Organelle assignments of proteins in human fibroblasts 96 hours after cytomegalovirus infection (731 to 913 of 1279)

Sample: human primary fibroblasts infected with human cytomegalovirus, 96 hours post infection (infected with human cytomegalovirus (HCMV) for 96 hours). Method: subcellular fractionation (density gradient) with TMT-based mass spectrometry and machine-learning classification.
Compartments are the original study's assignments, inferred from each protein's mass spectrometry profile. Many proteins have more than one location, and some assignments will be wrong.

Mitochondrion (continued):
* FAM136A (Protein FAM136A)
* FAM210B (Protein FAM210B, mitochondrial)
* FASTKD5 (FAST kinase domain-containing protein 5, mitochondrial)
* FDX1 (Adrenodoxin, mitochondrial)
* FDX2 (Ferredoxin-2, mitochondrial)
* FECH (Ferrochelatase, mitochondrial)
* FH (Fumarate hydratase, mitochondrial)
* FOXRED1 (FAD-dependent oxidoreductase domain-containing protein 1)
* FUNDC2 (FUN14 domain-containing protein 2)
* FXN (Frataxin, mitochondrial)
* GADD45GIP1 (Large ribosomal subunit protein mL64)
* GARS1 (Glycine--tRNA ligase)
* GATB (Glutamyl-tRNA(Gln) amidotransferase subunit B, mitochondrial)
* GATD3 (Glutamine amidotransferase-like class 1 domain-containing protein 3, mitochondrial)
* GCDH (Glutaryl-CoA dehydrogenase, mitochondrial)
* GCSH (Glycine cleavage system H protein, mitochondrial)
* GDAP1 (Ganglioside-induced differentiation-associated protein 1)
* GFM1 (Elongation factor G, mitochondrial)
* GK (Glycerol kinase)
* GLRX5 (Glutaredoxin-related protein 5, mitochondrial)
* GOT2 (Aspartate aminotransferase, mitochondrial)
* GPD2 (Glycerol-3-phosphate dehydrogenase, mitochondrial)
* GRHPR (Glyoxylate reductase/hydroxypyruvate reductase)
* GRPEL1 (GrpE protein homolog 1, mitochondrial)
* GRSF1 (G-rich sequence factor 1)
* GSR (Glutathione reductase, mitochondrial)
* GTPBP10 (GTP-binding protein 10); UniProt gives nucleus and nucleolus
* GUF1 (Translation factor GUF1, mitochondrial)
* HADH (Hydroxyacyl-coenzyme A dehydrogenase, mitochondrial)
* HADHA (Trifunctional enzyme subunit alpha, mitochondrial)
* HADHB (Trifunctional enzyme subunit beta, mitochondrial)
* HAGH (Hydroxyacylglutathione hydrolase, mitochondrial)
* HAX1 (HCLS1-associated protein X-1)
* HDHD5 (Haloacid dehalogenase-like hydrolase domain-containing 5)
* HIBCH (3-hydroxyisobutyryl-CoA hydrolase, mitochondrial)
* HINT2 (Adenosine 5'-monophosphoramidase HINT2)
* HSCB (Iron-sulfur cluster co-chaperone protein HscB)
* HSD17B10 (3-hydroxyacyl-CoA dehydrogenase type-2)
* HSDL1 (Inactive hydroxysteroid dehydrogenase-like protein 1)
* HSPA9 (Stress-70 protein, mitochondrial)
* HSPD1 (60 kDa heat shock protein, mitochondrial)
* HSPE1 (10 kDa heat shock protein, mitochondrial)
* HTRA2 (Serine protease HTRA2, mitochondrial)
* IARS2 (Isoleucine--tRNA ligase, mitochondrial)
* IDH2 (Isocitrate dehydrogenase [NADP], mitochondrial)
* IDH3A (Isocitrate dehydrogenase [NAD] subunit alpha, mitochondrial)
* IDH3B (Isocitrate dehydrogenase [NAD] subunit beta, mitochondrial)
* IDH3G (Isocitrate dehydrogenase [NAD] subunit gamma, mitochondrial)
* IMMT (MICOS complex subunit MIC60)
* IPO5 (Importin-5); UniProt gives cytoplasm and nucleus
* ISCA2 (Iron-sulfur cluster assembly 2 homolog, mitochondrial)
* ISCU (Iron-sulfur cluster assembly enzyme ISCU)
* ISOC2 (Isochorismatase domain-containing protein 2); UniProt gives cytoplasm and nucleus
* KGD4 (Alpha-ketoglutarate dehydrogenase component 4)
* L2HGDH (L-2-hydroxyglutarate dehydrogenase, mitochondrial)
* LACTB (Serine beta-lactamase-like protein LACTB, mitochondrial)
* LAP3 (Cytosol aminopeptidase); UniProt gives cytoplasm
* LARS2 (Leucine--tRNA ligase, mitochondrial)
* LETM1 (Mitochondrial proton/calcium exchanger protein)
* LETMD1 (LETM1 domain-containing protein 1)
* LONP1 (Lon protease homolog, mitochondrial)
* LRPPRC (Leucine-rich PPR motif-containing protein, mitochondrial)
* LYRM1 (LYR motif-containing protein 1); UniProt gives nucleus
* LYRM2 (LYR motif-containing protein 2)
* MAIP1 (m-AAA protease-interacting protein 1, mitochondrial)
* MAOB (Amine oxidase [flavin-containing] B)
* MCCC1 (Methylcrotonoyl-CoA carboxylase subunit alpha, mitochondrial)
* MCCC2 (Methylcrotonoyl-CoA carboxylase beta chain, mitochondrial)
* MCEE (Methylmalonyl-CoA epimerase, mitochondrial)
* MDH2 (Malate dehydrogenase, mitochondrial)
* ME2 (NAD-dependent malic enzyme, mitochondrial)
* MFN1 (Mitofusin-1)
* MFN2 (Mitofusin-2)
* MGARP (Protein MGARP)
* MGST3 (Glutathione S-transferase 3, mitochondrial)
* MICOS13 (MICOS complex subunit MIC13)
* MICU1 (Calcium uptake protein 1, mitochondrial)
* MIPEP (Mitochondrial intermediate peptidase)
* MIX23 (Protein MIX23)
* MLYCD (Malonyl-CoA decarboxylase, mitochondrial)
* MMUT (Methylmalonyl-CoA mutase, mitochondrial)
* MPST (3-mercaptopyruvate sulfurtransferase)
* MRM3 (rRNA methyltransferase 3, mitochondrial)
* MRPL1 (Large ribosomal subunit protein uL1m)
* MRPL10 (Large ribosomal subunit protein uL10m)
* MRPL11 (Large ribosomal subunit protein uL11m)
* MRPL12 (Large ribosomal subunit protein bL12m)
* MRPL14 (Large ribosomal subunit protein uL14m)
* MRPL15 (Large ribosomal subunit protein uL15m)
* MRPL16 (Large ribosomal subunit protein uL16m)
* MRPL17 (Large ribosomal subunit protein bL17m)
* MRPL19 (Large ribosomal subunit protein bL19m)
* MRPL2 (Large ribosomal subunit protein uL2m)
* MRPL20 (Large ribosomal subunit protein bL20m)
* MRPL22 (Large ribosomal subunit protein uL22m)
* MRPL24 (Large ribosomal subunit protein uL24m)
* MRPL28 (Large ribosomal subunit protein bL28m)
* MRPL3 (Large ribosomal subunit protein uL3m)
* MRPL30 (Large ribosomal subunit protein uL30m)
* MRPL32 (Large ribosomal subunit protein bL32m)
* MRPL37 (Large ribosomal subunit protein mL37)
* MRPL38 (Large ribosomal subunit protein mL38)
* MRPL39 (Large ribosomal subunit protein mL39)
* MRPL4 (Large ribosomal subunit protein uL4m)
* MRPL40 (Large ribosomal subunit protein mL40)
* MRPL41 (Large ribosomal subunit protein mL41)
* MRPL42 (Large ribosomal subunit protein mL42)
* MRPL43 (Large ribosomal subunit protein mL43)
* MRPL44 (Large ribosomal subunit protein mL44)
* MRPL45 (Large ribosomal subunit protein mL45)
* MRPL46 (Large ribosomal subunit protein mL46)
* MRPL47 (Large ribosomal subunit protein uL29m)
* MRPL48 (Large ribosomal subunit protein mL48)
* MRPL50 (Large ribosomal subunit protein mL50)
* MRPL51 (Large ribosomal subunit protein mL51)
* MRPL53 (Large ribosomal subunit protein mL53)
* MRPL55 (Large ribosomal subunit protein mL55)
* MRPL57 (Large ribosomal subunit protein mL63)
* MRPL58 (Large ribosomal subunit protein mL62)
* MRPL9 (Large ribosomal subunit protein bL9m)
* MRPS11 (Small ribosomal subunit protein uS11m)
* MRPS12 (Small ribosomal subunit protein uS12m)
* MRPS14 (Small ribosomal subunit protein uS14m)
* MRPS15 (Small ribosomal subunit protein uS15m)
* MRPS16 (Small ribosomal subunit protein bS16m)
* MRPS17 (Small ribosomal subunit protein uS17m)
* MRPS18A (Large ribosomal subunit protein mL66)
* MRPS18B (Small ribosomal subunit protein mS40)
* MRPS2 (Small ribosomal subunit protein uS2m)
* MRPS21 (Small ribosomal subunit protein bS21m)
* MRPS22 (Small ribosomal subunit protein mS22)
* MRPS23 (Small ribosomal subunit protein mS23)
* MRPS24 (Small ribosomal subunit protein uS3m)
* MRPS25 (Small ribosomal subunit protein mS25)
* MRPS26 (Small ribosomal subunit protein mS26)
* MRPS27 (Small ribosomal subunit protein mS27)
* MRPS28 (Small ribosomal subunit protein bS1m)
* MRPS30 (Large ribosomal subunit protein mL65)
* MRPS31 (Small ribosomal subunit protein mS31)
* MRPS33 (Small ribosomal subunit protein mS33)
* MRPS34 (Small ribosomal subunit protein mS34)
* MRPS35 (Small ribosomal subunit protein mS35)
* MRPS5 (Small ribosomal subunit protein uS5m)
* MRPS6 (Small ribosomal subunit protein bS6m)
* MRPS7 (Small ribosomal subunit protein uS7m)
* MRPS9 (Small ribosomal subunit protein uS9m)
* MRRF (Ribosome-recycling factor, mitochondrial)
* MSRA (Mitochondrial peptide methionine sulfoxide reductase)
* MSRB2 (Methionine-R-sulfoxide reductase B2, mitochondrial)
* MTG1 (Mitochondrial ribosome-associated GTPase 1)
* MTHFD1L (Monofunctional C1-tetrahydrofolate synthase, mitochondrial)
* MTHFD2 (Bifunctional methylenetetrahydrofolate dehydrogenase/cyclohydrolase, mitochondrial)
* MTIF2 (Translation initiation factor IF-2, mitochondrial)
* MTIF3 (Translation initiation factor IF-3, mitochondrial)
* MTPAP (Poly(A) RNA polymerase, mitochondrial)
* MTX1 (Metaxin-1)
* NADK2 (NAD kinase 2, mitochondrial)
* NARS2 (Asparaginyl-tRNA synthetase)
* NAXD (ATP-dependent (S)-NAD(P)H-hydrate dehydratase)
* NDUFA10 (NADH dehydrogenase [ubiquinone] 1 alpha subcomplex subunit 10, mitochondrial)
* NDUFA11 (NADH dehydrogenase [ubiquinone] 1 alpha subcomplex subunit 11)
* NDUFA12 (NADH dehydrogenase [ubiquinone] 1 alpha subcomplex subunit 12)
* NDUFA13 (NADH dehydrogenase [ubiquinone] 1 alpha subcomplex subunit 13)
* NDUFA2 (NADH dehydrogenase [ubiquinone] 1 alpha subcomplex subunit 2)
* NDUFA3 (NADH dehydrogenase [ubiquinone] 1 alpha subcomplex subunit 3)
* NDUFA4 (Cytochrome c oxidase subunit NDUFA4)
* NDUFA5 (NADH dehydrogenase [ubiquinone] 1 alpha subcomplex subunit 5)
* NDUFA6 (NADH dehydrogenase [ubiquinone] 1 alpha subcomplex subunit 6)
* NDUFA7 (NADH dehydrogenase [ubiquinone] 1 alpha subcomplex subunit 7)
* NDUFA9 (NADH dehydrogenase [ubiquinone] 1 alpha subcomplex subunit 9, mitochondrial)
* NDUFAF1 (Complex I intermediate-associated protein 30, mitochondrial)
* NDUFAF2 (NADH dehydrogenase [ubiquinone] 1 alpha subcomplex assembly factor 2)
* NDUFAF4 (NADH dehydrogenase [ubiquinone] 1 alpha subcomplex assembly factor 4)
* NDUFAF7 (Protein arginine methyltransferase NDUFAF7, mitochondrial)
* NDUFAF8 (NADH dehydrogenase [ubiquinone] 1 alpha subcomplex assembly factor 8)
* NDUFB1 (NADH dehydrogenase [ubiquinone] 1 beta subcomplex subunit 1)
* NDUFB10 (NADH dehydrogenase [ubiquinone] 1 beta subcomplex subunit 10)
* NDUFB11 (NADH dehydrogenase [ubiquinone] 1 beta subcomplex subunit 11, mitochondrial)
* NDUFB3 (NADH dehydrogenase [ubiquinone] 1 beta subcomplex subunit 3)
* NDUFB5 (NADH dehydrogenase [ubiquinone] 1 beta subcomplex subunit 5, mitochondrial)
* NDUFB6 (NADH dehydrogenase [ubiquinone] 1 beta subcomplex subunit 6)
* NDUFB8 (NADH dehydrogenase [ubiquinone] 1 beta subcomplex subunit 8, mitochondrial)
* NDUFC2-KCTD14 (NADH dehydrogenase [ubiquinone] 1 subunit C2, isoform 2)